**Os05g0563600 Os05g0563600 protein, Oryza sativa [Q6AUG3]**

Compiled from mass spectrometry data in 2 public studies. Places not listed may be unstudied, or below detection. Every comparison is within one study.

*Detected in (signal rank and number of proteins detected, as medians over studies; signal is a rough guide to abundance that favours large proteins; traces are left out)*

• seedling — #1400 of 4200 (1 study)
• shoot — #2900 of 4300 (1 study)

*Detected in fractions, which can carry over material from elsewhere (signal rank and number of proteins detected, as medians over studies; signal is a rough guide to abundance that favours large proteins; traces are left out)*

• shoot, extracellular vesicles — #160 of 3900 (1 study)
• shoot, extracellular vesicles (Oryza sativa with Rhizoctonia solani) — #280 of 3300 (1 study)